Fasn (Fatty acid synthase), Cricetulus griseus

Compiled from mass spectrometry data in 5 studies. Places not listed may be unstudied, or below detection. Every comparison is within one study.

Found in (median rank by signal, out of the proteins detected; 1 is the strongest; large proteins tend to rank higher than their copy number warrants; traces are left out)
  CHO-K1 cells [rank 36 of 3700 (4 studies, 5 to 270)]
  CHO-K1GS cells [rank 79 of 4700 (1 study)]

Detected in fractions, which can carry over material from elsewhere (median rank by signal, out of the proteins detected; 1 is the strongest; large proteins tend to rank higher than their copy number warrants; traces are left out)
  CHO-K1 cells, extracellular vesicles [rank 57 of 280 (1 study)]
  CHO cells, culture medium [rank 380 of 1400 (1 study)]

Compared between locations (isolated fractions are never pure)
  small extracellular vesicles vs microvesicles, logarithmic phase, in Cricetulus griseus CHO-K1 cells: 2.8-fold higher (n=2)
  small extracellular vesicles vs soluble host cell protein, late death phase, in Cricetulus griseus CHO-K1 cells: 13-fold higher (n=2)